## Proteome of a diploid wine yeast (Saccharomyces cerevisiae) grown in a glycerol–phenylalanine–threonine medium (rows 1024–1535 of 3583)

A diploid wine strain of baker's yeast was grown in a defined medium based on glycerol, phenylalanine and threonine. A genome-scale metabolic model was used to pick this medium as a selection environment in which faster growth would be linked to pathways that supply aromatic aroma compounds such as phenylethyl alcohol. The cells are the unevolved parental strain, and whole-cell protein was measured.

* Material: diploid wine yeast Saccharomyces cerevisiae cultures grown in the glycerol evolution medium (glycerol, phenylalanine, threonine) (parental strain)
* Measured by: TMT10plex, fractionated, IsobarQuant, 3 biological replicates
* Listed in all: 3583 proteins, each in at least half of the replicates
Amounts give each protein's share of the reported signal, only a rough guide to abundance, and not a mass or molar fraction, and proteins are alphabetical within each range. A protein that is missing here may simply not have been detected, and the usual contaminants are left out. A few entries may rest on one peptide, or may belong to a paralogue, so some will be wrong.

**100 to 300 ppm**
* AAC3 [P18238]
* ABF1 [P14164]
* ADE8 [P04161]
* ADH5 [P38113]
* ADK2 [P26364]
* AFG2 [P32794]
* AHA1 [Q12449]
* AIM18 [P38884]
* AIM19 [P40502]
* AIM23 [P47015]
* AIM25 [P47140]
* AIM36 [Q03798]
* AIM46 [P38885]
* ALD2 [P47771]
* ALG6 [Q12001]
* APA1 [P16550]
* APL4 [Q12028]
* APL5 [Q08951]
* ARA2 [Q04212]
* ARC15 [P40518]
* ARC35 [P53731]
* ARC40 [P38328]
* ARG3 [P05150]
* ARG7 [Q04728]
* ARG8 [P18544]
* ARO7 [P32178]
* ARO8 [P53090]
* ARP7 [Q12406]
* ARP9 [Q05123]
* ASF1 [P32447]
* ASN2 [P49090]
* ATG23 [Q06671]
* ATG27 [P46989]
* ATG44 [Q2V2P4]
* ATM1 [P40416]
* ATO2 [P32907]
* ATP12 [P22135]
* ATP15 [P21306]
* ATP17 [Q06405]
* BAT1 [P38891]
* BAT2 [P47176]
* BCH1 [Q05029]
* BDH1 [P39714]
* BET4 [Q00618]
* BFR2 [Q06631]
* BIK1 [P11709]
* BLM10 [P43583]
* BOI2 [P39969]
* BRE1 [Q07457]
* BUD6 [P41697]
* CAB2 [P40506]
* CAB3 [P36076]
* CAP1 [P28495]
* CAP2 [P13517]
* CAT8 [P39113]
* CBF1 [P17106]
* CDC10 [P25342]
* CDC11 [P32458]
* CDC24 [P11433]
* CDS1 [P38221]
* CET1 [O13297]
* CHD1 [P32657]
* CIR1 [P42940]
* CIS3 [P47001]
* CKA1 [P15790]
* CKA2 [P19454]
* CKB1 [P43639]
* CKI1 [P20485]
* CMC2 [Q3E7A4]
* CMP2 [P14747]
* CNS1 [P33313]
* COA6 [Q3E846]
* COQ11 [Q05892]
* COX20 [Q04935]
* CPR5 [P35176]
* CPT1 [P17898]
* CRH1 [P53301]
* CSR1 [Q06705]
* CTO1 [P25616]
* CYC8 [P14922]
* DAP2 [P18962]
* DCI1 [Q08558]
* DCP2 [P53550]
* DDI1 [P40087]
* DDP1 [Q99321]
* DED1 [P06634]
* DET1 [Q99288]
* DID4 [P36108]
* DJP1 [P40564]
* DNF1 [P32660]
* DPH1 [P40487]
* DRS1 [P32892]
* DTD1 [Q07648]
* DUR1,2 [P32528]
* DUS3 [Q06053]
* DYS1 [P38791]
* ECI1 [Q05871]
* ECM1 [P39715]
* ECM10 [P39987]
* EFB1 [P32471]
* EFM1 [P38732]
* EFM4 [P40516]
* EFM5 [P53200]
* EHT1 [P38295]
* ELP3 [Q02908]
* ELP4 [Q02884]
* EMG1 [Q06287]
* END3 [P39013]
* ENT2 [Q05785]
* ENV10 [Q99382]
* ERG11 [P10614]
* ERG26 [P53199]
* ERP1 [Q05359]
* ERV25 [P54837]
* ERV29 [P53337]
* ESC1 [Q03661]
* ESF1 [Q06344]
* ESS1 [P22696]
* EXG1 [P23776]
* FAA3 [P39002]
* FBP1 [P09201]
* FIS1 [P40515]
* FMC1 [P40491]
* FMO1 [P38866]
* FMP25 [Q08023]
* FMP41 [P53889]
* FMP45 [Q07651]
* FOL1 [P53848]
* FPR1 [P20081]
* FUR1 [P18562]
* GAS1 [P22146]
* GBP2 [P25555]
* GCD14 [P46959]
* GCD2 [P12754]
* GCD6 [P32501]
* GCN20 [P43535]
* GCS1 [P35197]
* GET1 [P53192]
* GET2 [P40056]
* GGC1 [P38988]
* GID8 [P40208]
* GIM4 [P40005]
* GIP2 [P40036]
* GLG2 [P47011]
* GOS1 [P38736]
* GPB1 [Q08886]
* GTS1 [P40956]
* GTT3 [P39996]
* HAM1 [P47119]
* HAT1 [Q12341]
* HDA2 [Q06629]
* HEM13 [P11353]
* HEM2 [P05373]
* HEM4 [P06174]
* HIS3 [P06633]
* HMF1 [P40037]
* HMO1 [Q03973]
* HMT1 [P38074]
* HNT2 [P49775]
* HRK1 [Q08732]
* HRR25 [P29295]
* HTZ1 [Q12692]
* IDS2 [P46958]
* IES6 [P32617]
* IGD1 [P43598]
* IML1 [P47170]
* INO80 [P53115]
* INP53 [Q12271]
* IOC2 [Q12072]
* IRA1 [P18963]
* IRA2 [P19158]
* IRC15 [Q02733]
* IRR1 [P40541]
* ISN1 [Q99312]
* IST1 [P53843]
* KAP95 [Q06142]
* KEL1 [P38853]
* KIC1 [P38692]
* KTI12 [P34253]
* KTR1 [P27810]
* LAS17 [Q12446]
* LCP5 [P40079]
* LEC1 [Q06839]
* LEO1 [P38439]
* LHS1 [P36016]
* LIA1 [P47120]
* LSB3 [P43603]
* LSM1 [P47017]
* MAK11 [P20484]
* MAM3 [Q12296]
* MAP1 [Q01662]
* MAP2 [P38174]
* MCD4 [P36051]
* MCM7 [P38132]
* MCX1 [P38323]
* MDM20 [Q12387]
* MDR1 [P53258]
* MDS3 [P53094]
* MDV1 [P47025]
* MET12 [P46151]
* MET14 [Q02196]
* MET18 [P40469]
* MET2 [P08465]
* MNN2 [P38069]
* MON2 [P48563]
* MRP20 [P32387]
* MRP21 [P38175]
* MRP49 [P32388]
* MRPL10 [P36520]
* MRPL11 [P36521]
* MRPL16 [P38064]
* MRPL20 [P22354]
* MRPL22 [P53881]
* MRPL25 [P23369]
* MRPL31 [P14063]
* MRPL40 [P36534]
* MRPL51 [Q06090]
* MRPL6 [P32904]
* MRPL9 [P31334]
* MRPS18 [P42847]
* MRPS5 [P33759]
* MSC6 [Q08818]
* MSD1 [P15179]
* MSH6 [Q03834]
* MSM1 [P22438]
* MSN5 [P52918]
* MSP1 [P28737]
* MTD1 [Q02046]
* MTF2 [P10849]
* MVD1 [P32377]
* MVP1 [P40959]
* NAM2 [P11325]
* NAM7 [P30771]
* NAP1 [P25293]
* NAS6 [P50086]
* NDC1 [P32500]
* NGR1 [P32831]
* NHP6B [P11633]
* NOC3 [Q07896]
* NOP14 [Q99207]
* NOP16 [P40007]
* NOP2 [P40991]
* NOP53 [Q12080]
* NOT3 [P06102]
* NOT5 [Q12514]
* NPA3 [P47122]
* NPC2 [Q12408]
* NPL4 [P33755]
* NSP1 [P14907]
* NUG1 [P40010]
* NUP1 [P20676]
* NUP120 [P35729]
* NUP145 [P49687]
* NUP157 [P40064]
* NUP170 [P38181]
* NUP192 [P47054]
* NUP2 [P32499]
* NUS1 [Q12063]
* OAC1 [P32332]
* OCT1 [P35999]
* OMS1 [Q06668]
* OSM1 [P21375]
* OST1 [P41543]
* OST3 [P48439]
* OXA1 [P39952]
* PAH1 [P32567]
* PBP1 [P53297]
* PBP4 [Q07362]
* PBR1 [P53878]
* PBS2 [P08018]
* PCM1 [P38628]
* PCS60 [P38137]
* PDR12 [Q02785]
* PDS5 [Q04264]
* PEX30 [Q06169]
* PFD1 [P46988]
* PGA2 [P53903]
* PHO3 [P24031]
* PHO85 [P17157]
* PIH1 [P38768]
* PKH3 [Q03306]
* PKP2 [P53170]
* PMR1 [P13586]
* PMT1 [P33775]
* PMT2 [P31382]
* PMT4 [P46971]
* PNG1 [Q02890]
* POM34 [Q12445]
* POS5 [Q06892]
* PPA2 [P28239]
* PPT1 [P53043]
* PPZ2 [P33329]
* PRE3 [P38624]
* PRE6 [P40303]
* PRI1 [P10363]
* PRM15 [Q03262]
* PRP43 [P53131]
* PRP6 [P19735]
* PSG1 [P36081]
* PTA1 [Q01329]
* PTC2 [P39966]
* PTC7 [P38797]
* PTK2 [P47116]
* PTM1 [P32857]
* PUB1 [P32588]
* PUS7 [Q08647]
* PXA1 [P41909]
* PYK2 [P52489]
* QCR8 [P08525]
* RAD7 [P06779]
* RAT1 [Q02792]
* RAV1 [P47104]
* RBG1 [P39729]
* RBK1 [P25332]
* RBL2 [P48606]
* RCF1 [Q03713]
* RCF2 [P53721]
* RCL1 [Q08096]
* RDI1 [Q12434]
* REF2 [P42073]
* REH1 [Q06709]
* RET1 [P22276]
* RFC2 [P40348]
* RFC3 [P38629]
* RFS1 [P38234]
* RGD1 [P38339]
* RHO1 [P06780]
* RHO5 [P53879]
* RIB3 [Q99258]
* RIB4 [P50861]
* RIB5 [P38145]
* RIP1 [P08067]
* RKI1 [Q12189]
* RLP7 [P40693]
* RMD5 [Q12508]
* RMD9 [P53140]
* ROM2 [P51862]
* ROY1 [Q04847]
* RPA43 [P46669]
* RPB11 [P38902]
* RPC17 [P47076]
* RPC40 [P07703]
* RPC53 [P25441]
* RPL24B [P24000]
* RPN14 [P53196]
* RPP2B [P02400]
* RPS26A [P39938]
* RPS26B [P39939]
* RPS29B [P41058]
* RRP12 [Q12754]
* RRP14 [P36080]
* RRP15 [Q06511]
* RRP4 [P38792]
* RRP43 [P25359]
* RRP45 [Q05636]
* RRP7 [P25368]
* RSA4 [P25382]
* RSC30 [P38781]
* RSC4 [Q02206]
* RSC58 [Q07979]
* RSM18 [P40033]
* RSM24 [Q03976]
* RSM28 [Q03430]
* SAC1 [P32368]
* SAM2 [P19358]
* SAP155 [P43612]
* SCD6 [P45978]
* SDH5 [Q08230]
* SDH7 [Q04401]
* SEC12 [P11655]
* SEC3 [P33332]
* SEC6 [P32844]
* SEC65 [P29478]
* SEH1 [P53011]
* SER3 [P40054]
* SGT2 [Q12118]
* SHB17 [P36136]
* SHE3 [P38272]
* SHR3 [Q02774]
* SIR3 [P06701]
* SKI3 [P17883]
* SLM1 [P40485]
* SLY1 [P22213]
* SMC1 [P32908]
* SMY2 [P32909]
* SNF12 [P53628]
* SOK1 [P40317]
* SOL1 [P50278]
* SOL2 [P37262]
* SOL3 [P38858]
* SPB1 [P25582]
* SPC2 [Q04969]
* SPF1 [P39986]
* SPO14 [P36126]
* SRP21 [P32342]
* SRP54 [P20424]
* SSO1 [P32867]
* SSS1 [P35179]
* SSU1 [P41930]
* STB3 [Q12427]
* STE13 [P33894]
* STR3 [P53101]
* STV1 [P37296]
* SUB1 [P54000]
* SUC2 [P00724]
* SUI1 [P32911]
* SVF1 [Q05515]
* SVL3 [Q03088]
* SVP26 [P38869]
* SWA2 [Q06677]
* SWS2 [P53937]
* SXM1 [Q04175]
* TAF2 [P23255]
* TAF7 [Q05021]
* TDA10 [P42938]
* TED1 [P40533]
* TES1 [P41903]
* TFC1 [P32367]
* TFS1 [P14306]
* TGL3 [P40308]
* THO2 [P53552]
* TIF4632 [P39936]
* TIM11 [P81449]
* TIM54 [P47045]
* TMA17 [Q12513]
* TMA64 [Q04600]
* TMA7 [Q3E764]
* TMT1 [P32643]
* TOM22 [P49334]
* TOP1 [P04786]
* TRM10 [Q12400]
* TRM3 [Q07527]
* TRM8 [Q12009]
* TRX1 [P22217]
* TSA2 [Q04120]
* TSC13 [Q99190]
* TSR1 [Q07381]
* TSR4 [P25040]
* UBA2 [P52488]
* UBA4 [P38820]
* UBP14 [P38237]
* UBP6 [P43593]
* UBX2 [Q04228]
* UBX3 [Q12229]
* UBX5 [Q06682]
* UFD1 [P53044]
* UFD4 [P33202]
* UFE1 [P41834]
* ULP1 [Q02724]
* URA4 [P20051]
* URA6 [P15700]
* URA8 [P38627]
* UTP10 [P42945]
* UTP11 [P34247]
* UTP25 [P40498]
* UTP4 [Q06679]
* UTP9 [P38882]
* VAC14 [Q06708]
* VPS21 [P36017]
* VPS24 [P36095]
* VPS27 [P40343]
* VPS35 [P34110]
* VPS62 [P53285]
* VPS74 [Q06385]
* VPS75 [P53853]
* VRP1 [P37370]
* VTC2 [P43585]
* XKS1 [P42826]
* YAP1 [P19880]
* YBP1 [P38315]
* YBR053C [P38235]
* YBR225W [P38321]
* YDJ1 [P25491]
* YDR061W [Q12298]
* YDR248C [Q03786]
* YDR262W [Q12331]
* YET3 [Q07451]
* YGL108C [P53139]
* YGL185C [P53100]
* YGP1 [P38616]
* YGR054W [P53235]
* YGR210C [P42942]
* YGR250C [P53316]
* YHR202W [P38887]
* YIL055C [P40523]
* YIM1 [P28625]
* YJR142W [P47173]
* YJU3 [P28321]
* YKL063C [P35725]
* YKL107W [P34251]
* YLR179C [Q06252]
* YLR225C [Q05948]
* YLR257W [Q06146]
* YLR419W [Q06698]
* YME1 [P32795]
* YML6 [P51998]
* YMR074C [Q04773]
* YNK1 [P36010]
* YNL040W [P53960]
* YNL195C [P40168]
* YNL208W [P40159]
* YOR131C [Q12486]
* YPK2 [P18961]
* YPL109C [Q02981]
* YPS1 [P32329]
* YPT7 [P32939]
* YSA1 [Q01976]
* YSC84 [P32793]
* YSP3 [P25036]
* YTM1 [Q12024]
* ZNG1 [P53729]
* ZPR1 [P53303]